== Glycine max PLCXc domain-containing protein (LOC100805096) ==

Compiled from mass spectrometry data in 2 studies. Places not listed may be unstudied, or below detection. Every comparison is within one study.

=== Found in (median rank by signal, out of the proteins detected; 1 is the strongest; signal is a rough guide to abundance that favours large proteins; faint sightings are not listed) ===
leaf; no. 2500 of 7200 (1 study)
root; no. 2900 of 5500 (1 study)

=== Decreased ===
flooding (2 days) vs non-flooded, in wild type — roots including hypocotyl of 4-day-old soybean seedlings, cultivar Enrei — 1.9-fold (n=3)
flooding (2 days) vs non-flooded, in mutant line — roots including hypocotyl of 4-day-old soybean seedlings, flooding-tolerant mutant line — 2.5-fold (n=3)